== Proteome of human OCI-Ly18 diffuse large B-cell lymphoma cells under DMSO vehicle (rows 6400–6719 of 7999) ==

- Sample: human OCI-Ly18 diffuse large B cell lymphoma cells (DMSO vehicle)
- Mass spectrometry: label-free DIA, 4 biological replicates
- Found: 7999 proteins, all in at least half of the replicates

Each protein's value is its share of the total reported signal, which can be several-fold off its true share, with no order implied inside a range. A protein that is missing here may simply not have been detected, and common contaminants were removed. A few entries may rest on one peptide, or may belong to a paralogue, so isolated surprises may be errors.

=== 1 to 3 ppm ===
ABHD6 (Monoacylglycerol lipase ABHD6); ABL2 (Tyrosine-protein kinase ABL2); ACTC1/ACTG2 (Actin, alpha cardiac muscle 1); ACVR1B (Activin receptor type-1B); ADCK1 (AarF domain-containing protein kinase 1); ADCY7 (Adenylate cyclase type 7); AGA (N(4)-(beta-N-acetylglucosaminyl)-L-asparaginase); AKIRIN2 (Akirin-2); ALDH1L2 (Mitochondrial 10-formyltetrahydrofolate dehydrogenase); ALKBH8 (tRNA (carboxymethyluridine(34)-5-O)-methyltransferase ALKBH8); AMBRA1 (Activating molecule in BECN1-regulated autophagy protein 1); ANKRD54 (Ankyrin repeat domain-containing protein 54); AP4S1 (AP-4 complex subunit sigma-1); AP5M1 (AP-5 complex subunit mu-1); APCDD1 (Protein APCDD1); APPBP2 (Amyloid protein-binding protein 2); ARHGEF12 (Rho guanine nucleotide exchange factor 12); ARL15 (ADP-ribosylation factor-like protein 15); ATG4C (Cysteine protease ATG4C).
ATG9A (Autophagy-related protein 9A); ATXN1L (Ataxin-1-like); BCKDHB (2-oxoisovalerate dehydrogenase subunit beta, mitochondrial); BLOC1S1 (Biogenesis of lysosome-related organelles complex 1 subunit 1); BLTP1 (Bridge-like lipid transfer protein family member 1); BLTP3B (Bridge-like lipid transfer protein family member 3B); BPHL (Serine hydrolase BPHL); BRCA2 (Breast cancer type 2 susceptibility protein); C15orf39 (Uncharacterized protein C15orf39); C2orf76 (UPF0538 protein C2orf76); C6orf89 (Bombesin receptor-activated protein C6orf89); CAMKK2 (Calcium/calmodulin-dependent protein kinase kinase 2); CAPG (Macrophage-capping protein); CASP8AP2 (CASP8-associated protein 2); CCDC32 (Coiled-coil domain-containing protein 32); CCDC71L (Coiled-coil domain-containing protein 71L); CCDC97 (Coiled-coil domain-containing protein 97); CCNY (Cyclin-Y); CD44 (CD44 antigen).
CDC25C (M-phase inducer phosphatase 3); CDC42BPA (Serine/threonine-protein kinase MRCK alpha); CDKN1B (Cyclin-dependent kinase inhibitor 1B); CENPN (Centromere protein N); CENPO (Centromere protein O); CFAP418 (Cilia- and flagella-associated protein 418); CHDH (Choline dehydrogenase, mitochondrial); CHKA (Choline kinase alpha); CHST11 (Carbohydrate sulfotransferase 11); CISD3 (CDGSH iron-sulfur domain-containing protein 3, mitochondrial); CLCN4 (H(+)/Cl(-) exchange transporter 4); CLIC6 (Chloride intracellular channel protein 6); CLN5 (Bis(monoacylglycero)phosphate synthase CLN5); CLYBL (Citramalyl-CoA lyase, mitochondrial); CNOT6 (CCR4-NOT transcription complex subunit 6); CNST (Consortin); CNTLN (Centlein); COA6 (Cytochrome c oxidase assembly factor 6 homolog); COMMD10 (COMM domain-containing protein 10).
COMMD8 (COMM domain-containing protein 8); COPRS (Coordinator of PRMT5 and differentiation stimulator); COQ4 (Ubiquinone biosynthesis protein COQ4 homolog, mitochondrial); COQ7 (NADPH-dependent 3-demethoxyubiquinone 3-hydroxylase, mitochondrial); COX7C (Cytochrome c oxidase subunit 7C, mitochondrial); CPM (Carboxypeptidase M); CPXM1 (Probable carboxypeptidase X1); CYSTM1 (Cysteine-rich and transmembrane domain-containing protein 1); DAB2IP (Disabled homolog 2-interacting protein); DAPL1 (Death-associated protein-like 1); DCUN1D4 (DCN1-like protein 4); DENND4B (DENN domain-containing protein 4B); DENND5B (DENN domain-containing protein 5B); DGCR2 (Integral membrane protein DGCR2/IDD); DGKB (Diacylglycerol kinase beta); DGKD (Diacylglycerol kinase delta); DHX32 (Putative pre-mRNA-splicing factor ATP-dependent RNA helicase DHX32); DPCD (Protein DPCD); DPP7 (Dipeptidyl peptidase 2).
DST (Dystonin); DTWD1 (tRNA-uridine aminocarboxypropyltransferase 1); E2F6 (Transcription factor E2F6); E2F8 (Transcription factor E2F8); EMC6 (ER membrane protein complex subunit 6); ENO2 (Gamma-enolase); EPHX1 (Epoxide hydrolase 1); ERCC5 (DNA excision repair protein ERCC-5); ERCC8 (DNA excision repair protein ERCC-8); ERF (ETS domain-containing transcription factor ERF); FAM118A (Protein FAM118A); FAM177A1 (Protein FAM177A1); FAM234A (Protein FAM234A); FAM78A (Protein FAM78A); FAM83D (Protein FAM83D); FAM83G (Protein FAM83G); FANCB (Fanconi anemia group B protein); FARS2 (Phenylalanine--tRNA ligase, mitochondrial); FASTKD3 (FAST kinase domain-containing protein 3, mitochondrial).
FBRS (Probable fibrosin-1); FBXL20 (F-box/LRR-repeat protein 20); FBXL4 (F-box/LRR-repeat protein 4); FBXO33 (F-box only protein 33); FCHSD1 (F-BAR and double SH3 domains protein 1); FCRL2 (Fc receptor-like protein 2); FEM1B (Protein fem-1 homolog B); FNBP1L (Formin-binding protein 1-like); FOXRED2 (FAD-dependent oxidoreductase domain-containing protein 2); GALNT10 (Polypeptide N-acetylgalactosaminyltransferase 10); GAREM1 (GRB2-associated and regulator of MAPK protein 1); GCC1 (GRIP and coiled-coil domain-containing protein 1); GOLM2 (Protein GOLM2); GON4L/YY1AP1 (GON-4-like protein); GPAM (Glycerol-3-phosphate acyltransferase 1, mitochondrial); GRIP1 (Glutamate receptor-interacting protein 1); GTPBP8 (GTP-binding protein 8); HACE1 (E3 ubiquitin-protein ligase HACE1); HELB (DNA helicase B).
HEXIM2 (Protein HEXIM2); HMBOX1 (Homeobox-containing protein 1); HMGXB4 (HMG domain-containing protein 4); HOOK2 (Protein Hook homolog 2); HSCB (Iron-sulfur cluster co-chaperone protein HscB); HSPBAP1 (HSPB1-associated protein 1); IFT88 (Intraflagellar transport protein 88 homolog); IKBIP (Inhibitor of nuclear factor kappa-B kinase-interacting protein); IL4R (Interleukin-4 receptor subunit alpha); ILRUN (Protein ILRUN); INPP4A (Inositol polyphosphate-4-phosphatase type I A); IP6K1 (Inositol hexakisphosphate kinase 1); IRS2 (Insulin receptor substrate 2); ITFG1 (T-cell immunomodulatory protein); ITGA6 (Integrin alpha-6); ITM2A (Integral membrane protein 2A); IVNS1ABP (Influenza virus NS1A-binding protein); JAM3 (Junctional adhesion molecule C); KBTBD6 (Kelch repeat and BTB domain-containing protein 6).
KBTBD8 (Kelch repeat and BTB domain-containing protein 8); KCTD18 (BTB/POZ domain-containing protein KCTD18); KICS2 (KICSTOR subunit 2); KIF1B/KIF1C/KIF1A (Kinesin-like protein KIF1B); KIF21B (Kinesin-like protein KIF21B); KIF24 (Kinesin-like protein KIF24); KIF27 (Kinesin-like protein KIF27); KLHL22 (Kelch-like protein 22); KLHL36 (Kelch-like protein 36); KLHL6 (Kelch-like protein 6); LARP1B (La-related protein 1B); LDLRAD4 (Low-density lipoprotein receptor class A domain-containing protein 4); LIX1L (LIX1-like protein); LPGAT1 (Acyl-CoA:lysophosphatidylglycerol acyltransferase 1); LRP6 (Low-density lipoprotein receptor-related protein 6); LRR1 (Leucine-rich repeat protein 1); LRRFIP2 (Leucine-rich repeat flightless-interacting protein 2); LZTR1 (Leucine-zipper-like transcriptional regulator 1); MAP3K3 (Mitogen-activated protein kinase kinase kinase 3).
MARK1 (Serine/threonine-protein kinase MARK1); MBOAT7 (Membrane-bound acylglycerophosphatidylinositol O-acyltransferase MBOAT7); MCEE (Methylmalonyl-CoA epimerase, mitochondrial); MCPH1 (Microcephalin); MCTP2 (Multiple C2 and transmembrane domain-containing protein 2); MED13 (Mediator of RNA polymerase II transcription subunit 13); MED30 (Mediator of RNA polymerase II transcription subunit 30); METTL2A (tRNA N(3)-cytidine methyltransferase METTL2A); METTL9 (Protein-L-histidine N-pros-methyltransferase); MGAT1 (Alpha-1,3-mannosyl-glycoprotein 2-beta-N-acetylglucosaminyltransferase); MICU2 (Calcium uptake protein 2, mitochondrial); MINDY3 (Ubiquitin carboxyl-terminal hydrolase MINDY-3); MINK1 (Misshapen-like kinase 1); MKNK1 (MAP kinase-interacting serine/threonine-protein kinase 1); MMAA (Methylmalonic aciduria type A protein, mitochondrial); MON1A (Vacuolar fusion protein MON1 homolog A); MRNIP (MRN complex-interacting protein); MRPL42 (Large ribosomal subunit protein mL42); MTBP (Mdm2-binding protein).
MTFMT (Methionyl-tRNA formyltransferase, mitochondrial); MTRF1 (Peptide chain release factor 1, mitochondrial); MUTYH (Adenine DNA glycosylase); MYH15/CCNDBP1 (Myosin-15); MYSM1 (Deubiquitinase MYSM1); N4BP2 (NEDD4-binding protein 2); NAGLU (Alpha-N-acetylglucosaminidase); NAPEPLD (N-acyl-phosphatidylethanolamine-hydrolyzing phospholipase D); NCK2 (Cytoplasmic protein NCK2); NCOA4 (Nuclear receptor coactivator 4); NDUFA1 (NADH dehydrogenase [ubiquinone] 1 alpha subcomplex subunit 1); NDUFAF6 (NADH dehydrogenase (ubiquinone) complex I, assembly factor 6); NDUFB1 (NADH dehydrogenase [ubiquinone] 1 beta subcomplex subunit 1); NEK4 (Serine/threonine-protein kinase Nek4); NFAT5 (Nuclear factor of activated T-cells 5); NGRN (Neugrin); NME3 (Nucleoside diphosphate kinase 3); NOTCH2 (Neurogenic locus notch homolog protein 2); NRP2 (Neuropilin-2).
NSD1 (Histone-lysine N-methyltransferase, H3 lysine-36 specific); NYNRIN (Protein NYNRIN); PABIR1 (PPP2R1A-PPP2R2A-interacting phosphatase regulator 1); PALLD (Palladin); PARP14 (Protein mono-ADP-ribosyltransferase PARP14); PARS2 (Probable proline--tRNA ligase, mitochondrial); PCGF5 (Polycomb group RING finger protein 5); PCMTD1 (Protein-L-isoaspartate O-methyltransferase domain-containing protein 1); PCMTD2 (Protein-L-isoaspartate O-methyltransferase domain-containing protein 2); PDCD7 (Programmed cell death protein 7); PDE4A (3',5'-cyclic-AMP phosphodiesterase 4A); PDZD11 (PDZ domain-containing protein 11); PDZD8 (PDZ domain-containing protein 8); PER1 (Period circadian protein homolog 1); PGM2L1 (Glucose 1,6-bisphosphate synthase); PHACTR4 (Phosphatase and actin regulator 4); PIK3CA (Phosphatidylinositol 4,5-bisphosphate 3-kinase catalytic subunit alpha isoform); PITPNC1 (Cytoplasmic phosphatidylinositol transfer protein 1); PKN2 (Serine/threonine-protein kinase N2).
PLBD2 (Putative phospholipase B-like 2); PLEKHM2 (Pleckstrin homology domain-containing family M member 2); PLXNC1 (Plexin-C1); POLR1H (DNA-directed RNA polymerase I subunit RPA12); POLR3G (DNA-directed RNA polymerase III subunit RPC7); POMP (Proteasome maturation protein); POP5 (Ribonuclease P/MRP protein subunit POP5); PPM1H (Protein phosphatase 1H); PPP1R11 (E3 ubiquitin-protein ligase PPP1R11); PPP3R1 (Calcineurin subunit B type 1); PRKAA2 (5'-AMP-activated protein kinase catalytic subunit alpha-2); PSMG4 (Proteasome assembly chaperone 4); PTGR2 (Prostaglandin reductase 2); PTGR3 (Prostaglandin reductase 3); PTPN6 (Tyrosine-protein phosphatase non-receptor type 6); PTPRJ (Receptor-type tyrosine-protein phosphatase eta); PUS10 (tRNA pseudouridine synthase Pus10); PUSL1 (tRNA pseudouridine synthase-like 1); RAB34 (Ras-related protein Rab-34).
RAB37 (Ras-related protein Rab-37); RAB3C (Ras-related protein Rab-3C); RAB43 (Ras-related protein Rab-43); RAD51B (DNA repair protein RAD51 homolog 2); RAD51C (DNA repair protein RAD51 homolog 3); RAD54B (DNA repair and recombination protein RAD54B); RANBP10 (Ran-binding protein 10); RBM18 (Probable RNA-binding protein 18); RESF1 (Retroelement silencing factor 1); REST (RE1-silencing transcription factor); REXO1 (RNA exonuclease 1 homolog); RHBDD2 (Rhomboid domain-containing protein 2); RILPL2 (RILP-like protein 2); RNF10 (E3 ubiquitin-protein ligase RNF10); RNF146 (E3 ubiquitin-protein ligase RNF146); RNF168 (E3 ubiquitin-protein ligase RNF168); RPS6KB2 (Ribosomal protein S6 kinase beta-2); RUNDC1 (RUN domain-containing protein 1); RUSF1 (RUS family member 1).
SATB1/SATB2 (DNA-binding protein SATB1); SC5D (Lathosterol oxidase); SCAI (Protein SCAI); SCAP (Sterol regulatory element-binding protein cleavage-activating protein); SCOC (Short coiled-coil protein); SDHAF2 (Succinate dehydrogenase assembly factor 2, mitochondrial); SESN2 (Sestrin-2); SETD1B (Histone-lysine N-methyltransferase SETD1B); SGTB (Small glutamine-rich tetratricopeptide repeat-containing protein beta); SIDT2 (SID1 transmembrane family member 2); SIKE1 (Suppressor of IKBKE 1); SIL1 (Nucleotide exchange factor SIL1); SIPA1L1 (Signal-induced proliferation-associated 1-like protein 1); SLC17A5 (Sialin); SLC27A2 (Long-chain fatty acid transport protein 2); SLC29A3 (Equilibrative nucleoside transporter 3); SLC2A6 (Solute carrier family 2, facilitated glucose transporter member 6); SLC35B3 (Adenosine 3'-phospho 5'-phosphosulfate transporter 2); SLC38A9 (Neutral amino acid transporter 9).
SLC5A6 (Sodium-dependent multivitamin transporter); SLF2 (SMC5-SMC6 complex localization factor protein 2); SNX11 (Sorting nexin-11); SPRYD7 (SPRY domain-containing protein 7); SRRD (SRR1-like protein); STAP1 (Signal-transducing adaptor protein 1); SUFU (Suppressor of fused homolog); SUPT20H (Transcription factor SPT20 homolog); SUV39H2 (Histone-lysine N-methyltransferase SUV39H2); TAF3 (Transcription initiation factor TFIID subunit 3); TBC1D31 (TBC1 domain family member 31); TBL1X (F-box-like/WD repeat-containing protein TBL1X); TESPA1 (Protein TESPA1); THBS4/COMP (Thrombospondin-4); TMCC3 (Transmembrane and coiled-coil domain protein 3); TMEM222 (Transmembrane protein 222); TMEM35B (Transmembrane protein 35B); TMEM63B (Mechanosensitive cation channel TMEM63B); TMEM87B (Transmembrane protein 87B).
TMEM9 (Proton-transporting V-type ATPase complex assembly regulator TMEM9); TP53 (Cellular tumor antigen p53); TRAPPC2/TRAPPC2B (Trafficking protein particle complex subunit 2); TRIM14 (Tripartite motif-containing protein 14); TRMT2B (tRNA (uracil-5-)-methyltransferase homolog B); TRMU (Mitochondrial tRNA-specific 2-thiouridylase 1); TSC22D1 (TSC22 domain family protein 1); TSPYL1 (Testis-specific Y-encoded-like protein 1); TTC21B (Tetratricopeptide repeat protein 21B); TXNDC16 (Thioredoxin domain-containing protein 16); UBL3 (Ubiquitin-like protein 3); ULK1 (Serine/threonine-protein kinase ULK1); UNC13D (Protein unc-13 homolog D); UQCC5 (Ubiquinol-cytochrome c reductase complex assembly factor 5); USF1 (Upstream stimulatory factor 1); USP12/USP46 (Ubiquitin carboxyl-terminal hydrolase 12); VPS13B (Intermembrane lipid transfer protein VPS13B); VPS37C (Vacuolar protein sorting-associated protein 37C); WASHC2A (WASH complex subunit 2A).
WDR20 (WD repeat-containing protein 20); YIF1A (Protein YIF1A); YIPF1 (Protein YIPF1); YJU2B (Probable splicing factor YJU2B); ZBED5 (Zinc finger BED domain-containing protein 5); ZBTB10 (Zinc finger and BTB domain-containing protein 10); ZC3H10 (Zinc finger CCCH domain-containing protein 10); ZFP1 (Zinc finger protein 1 homolog); ZFP62 (Zinc finger protein 62 homolog); ZFYVE1 (Zinc finger FYVE domain-containing protein 1); ZNF511 (Zinc finger protein 511); ZNF816/ZNF813/ZNF525/… (Zinc finger protein 816); ZNF91 (Zinc finger protein 91); ZNRD2 (Protein ZNRD2); ZRSR2/ZRSR2P1 (U2 small nuclear ribonucleoprotein auxiliary factor 35 kDa subunit-related protein 2); ZSWIM8 (Zinc finger SWIM domain-containing protein 8).